Title: Protein abundance in sotorasib-naive human MIA PaCa-2 pancreatic cancer cells treated with DMSO [1-330 of 8604]

MIA PaCa-2 is a human pancreatic carcinoma cell line that carries the KRAS G12C mutation. Sotorasib is a covalent inhibitor that locks KRAS G12C in its inactive GDP-bound state. These cells had not been exposed to sotorasib and received only the DMSO vehicle, making them the baseline for a comparison with sotorasib-resistant sublines. Whole-cell lysates were measured by label-free data-independent mass spectrometry.

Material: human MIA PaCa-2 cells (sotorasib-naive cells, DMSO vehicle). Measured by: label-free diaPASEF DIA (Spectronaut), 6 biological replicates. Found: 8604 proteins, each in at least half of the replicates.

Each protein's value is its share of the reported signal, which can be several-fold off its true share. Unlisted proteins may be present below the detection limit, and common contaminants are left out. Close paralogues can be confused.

VIM: 17%; ACTB: 4.5%; H4C1: 2.1%; H2BC11/H2BC17/H2BC3/…: 1.7%; ACTG1: 1.7%; EEF1A1: 1.2%; KRT8: 1%; H2AC11/H2AC12/H2AC14/…: 0.94%; KRT18: 0.91%; GAPDH: 0.89%; H3C1: 0.76%; NPM1: 0.65%; TUBA1B: 0.65%; TUBB4B: 0.6%.
H2BC12L: 0.52%; HSPD1: 0.51%; HSPA8: 0.49%; H1-5: 0.47%; HSP90AB1: 0.44%; H1-4: 0.43%; RPLP1: 0.39%; SLC25A5: 0.38%; SLC25A4: 0.37%; NCL: 0.36%; TPI1: 0.36%; EEF2: 0.31%; PKM: 0.31%; HSP90AA1: 0.3%.
TUBB: 0.3%; PPIA: 0.29%; ENO1: 0.29%; HNRNPK: 0.29%; PRDX1: 0.27%; ATP5F1B: 0.26%; TUBB3: 0.26%; ALDH1A3: 0.26%; ANXA1: 0.25%; MDH2: 0.24%; ALDOA: 0.23%; ATP5F1A: 0.23%; RPL22: 0.22%; HNRNPC: 0.22%.
YWHAB: 0.21%; ANXA2: 0.2%; RPSA: 0.2%; HSPE1: 0.19%; RAN: 0.19%; HNRNPA2B1: 0.19%; DPYSL5: 0.19%; RPL6: 0.19%; HSPA5: 0.18%; NME2: 0.18%; LDHA: 0.18%; RPL13: 0.17%; PFN1: 0.17%; TUBB6: 0.16%.
RPLP2: 0.16%; EIF4A1: 0.16%; RPL12: 0.15%; RPL18: 0.15%; HNRNPA1: 0.15%; VDAC1: 0.15%; RPS25: 0.15%; BUB1: 0.14%; RPS7: 0.14%; YWHAZ: 0.14%; EPHA2: 0.14%; TMSB4X: 0.14%; TUFM: 0.14%; PHB1: 0.13%.
PTBP1: 0.13%; HSPA9: 0.13%; HSP90B1: 0.13%; NONO: 0.13%; HSPB1: 0.13%; H3-7: 0.13%; VDAC2: 0.13%; EFTUD2: 0.13%; RPL7A: 0.13%; RBMX: 0.12%; RPS8: 0.12%; LMNA: 0.12%; SRSF3: 0.12%; EEF1G: 0.12%.
HNRNPA1L3: 0.12%; RACK1: 0.12%; RDX: 0.12%; RPS16: 0.11%; RPL4: 0.11%; UBA1: 0.11%; RPS3: 0.11%; 020: 0.11%; DDX39B: 0.11%; RPS27A: 0.11%; RPL7: 0.11%; RPL3: 0.11%; RPS3A: 0.11%; S100A6: 0.11%.
DDX5: 0.11%; PRDX4: 0.1%; HFE: 0.1%; CCDC97: 0.1%; RPS13: 0.1%; PHB2: 0.1%; RPS18: 0.1%; TFRC: 0.1%; LRRC59: 0.098%; CFL1: 0.096%; RPL23: 0.095%; CCT8: 0.094%; RPS4X: 0.094%; HNRNPU: 0.094%.
HNRNPD: 0.093%; RPS9: 0.092%; RPS2: 0.092%; RAB7A: 0.092%; SRSF7: 0.091%; RPS11: 0.091%; EEF1D: 0.091%; GSTP1: 0.091%; P4HB: 0.088%; CLTC: 0.087%; CLIC1: 0.087%; DHX9: 0.087%; RPL27A: 0.087%; CANX: 0.087%.
PABPC1: 0.086%; RPL9: 0.086%; RPL8: 0.085%; RPL29: 0.085%; ATAD3B: 0.084%; CCT2: 0.084%; PPIB: 0.083%; RPL14: 0.083%; RPL26: 0.083%; TRAP1: 0.083%; PDIA6: 0.083%; RPL19: 0.081%; RPL17: 0.081%; RPL27: 0.08%.
ILF2: 0.079%; CCT4: 0.078%; RPL5: 0.078%; LRPPRC: 0.078%; RPS26: 0.077%; H1-2: 0.077%; RPL10A: 0.077%; RPL28: 0.076%; PTMA: 0.076%; TUBB4A: 0.076%; RPL13A: 0.075%; SRSF1: 0.075%; RPL35: 0.075%; HNRNPH1: 0.075%.
AHCY: 0.075%; CALR: 0.074%; ILF3: 0.073%; HSPA1L: 0.073%; HNRNPL: 0.072%; GPI: 0.071%; RPS28: 0.071%; PGAM1: 0.071%; NOP2: 0.07%; EZR: 0.07%; RPL15: 0.07%; RAB1A: 0.07%; NMT1: 0.07%; VCP: 0.07%.
RPL34: 0.07%; YWHAE: 0.069%; KPNB1: 0.068%; RPL24: 0.068%; PRDX2: 0.068%; RPL30: 0.067%; SYNCRIP: 0.067%; PRKDC: 0.067%; MCM3: 0.067%; HSPA4: 0.065%; RPS15A: 0.065%; FASN: 0.065%; RPS20: 0.065%; HNRNPH3: 0.064%.
RUVBL2: 0.064%; VDAC3: 0.064%; RPL10: 0.063%; SNRPD2: 0.063%; ALDH1A1: 0.063%; RPL11: 0.063%; RPL31: 0.063%; RPL23A: 0.063%; RPS19: 0.063%; MCM7: 0.062%; RPS23: 0.062%; OAT: 0.062%; TKT: 0.061%; TRIM28: 0.061%.
XRCC5: 0.06%; PDIA4: 0.06%; HNRNPM: 0.059%; TPM3: 0.059%; VCL: 0.059%; PCBP1: 0.059%; LMNB1: 0.059%; ACTA1: 0.059%; UPF2: 0.058%; CD44: 0.058%; RPS14: 0.058%; RPL32: 0.058%; CCT6B: 0.057%; ALDH7A1: 0.057%.
NQO1: 0.057%; ATP5PO: 0.057%; DDX21: 0.057%; SF3B3: 0.057%; RPL21: 0.056%; KRT19: 0.056%; CS: 0.056%; SFPQ: 0.056%; MTHFD1: 0.056%; CTSD: 0.055%; GANAB: 0.055%; MCM2: 0.055%; PSMA1: 0.055%; CCT6A: 0.055%.
TUBB2A: 0.055%; SSBP1: 0.054%; ABCB6: 0.053%; SERPINH1: 0.053%; BUB3: 0.052%; ATP1A1: 0.052%; PCNA: 0.052%; EIF4A3: 0.052%; SMARCA1: 0.052%; MYBBP1A: 0.052%; LMNB2: 0.052%; MCM5: 0.052%; SNRPN: 0.051%; GOT2: 0.051%.
RPN1: 0.051%; RPS10: 0.051%; RPS5: 0.051%; FUS: 0.051%; SLC25A6: 0.051%; HSPA1A/HSPA1B: 0.051%; FBL: 0.05%; MATR3: 0.05%; RPL36: 0.05%; PAICS: 0.05%; CALM1/CALM2/CALM3: 0.05%; SLC25A3: 0.05%; HNRNPF: 0.049%; RPL18A: 0.049%.
MDH1: 0.049%; H2AZ1/H2AZ2: 0.049%; SNRPD1: 0.049%; RPLP0: 0.049%; DDX3X: 0.049%; RPS24: 0.048%; RALY: 0.048%; PRPF8: 0.048%; AKR1C1: 0.048%; HNRNPAB: 0.048%; U2AF1: 0.048%; ATIC: 0.048%; PRDX6: 0.048%; PYGB: 0.048%.
RCC1: 0.048%; EEF1B2: 0.047%; TRA2B: 0.047%; ACTN4: 0.047%; GART: 0.047%; EEF1A2: 0.047%; RPS12: 0.046%; TOP1: 0.046%; PRPF19: 0.046%; UAP1: 0.046%; POTEI: 0.045%; HSPH1: 0.045%; SNRPD3: 0.045%; TALDO1: 0.045%.
MCM6: 0.045%; PGK1: 0.045%; HNRNPA3: 0.045%; GMPS: 0.045%; NOLC1: 0.045%; TXNDC5: 0.045%; C11orf98: 0.045%; PLP2: 0.045%; ATP5MG: 0.045%; GDI2: 0.044%; RAB5C: 0.044%; RPL35A: 0.044%; CCT5: 0.044%; TCP1: 0.044%.
ARPC4: 0.044%; RUVBL1: 0.044%; RPS10-NUDT3: 0.043%; U2AF2: 0.043%; CBR3: 0.043%; FLNB: 0.043%; EIF3A: 0.043%; HMGB1: 0.042%; CCT3: 0.042%; PARK7: 0.042%; EIF5A: 0.042%; BSG: 0.042%; SFXN1: 0.042%; RSL1D1: 0.041%.
KHSRP: 0.041%; PSMC1: 0.041%; COPS5: 0.041%; SUB1: 0.041%; CYCS: 0.041%; H1-3: 0.041%; KHDRBS1: 0.041%; CCT7: 0.04%; SRSF2: 0.04%; ANP32A: 0.04%; YBX1: 0.04%; PPP2R1A: 0.04%; PDIA3: 0.04%; TUBA1C: 0.04%.
CACYBP: 0.04%; HADHB: 0.04%; YWHAQ: 0.04%; ACAT1: 0.039%; MTHFD2: 0.039%; TMSB10: 0.039%; HADHA: 0.039%; RAB2A: 0.039%.

Vimentin is by far the most abundant protein, well above actin, which fits the mesenchymal-like character of this line. Beta-III tubulin (TUBB3) and DPYSL5, proteins usually associated with neurons, also rank highly, while keratins 8 and 18 are present at lower levels.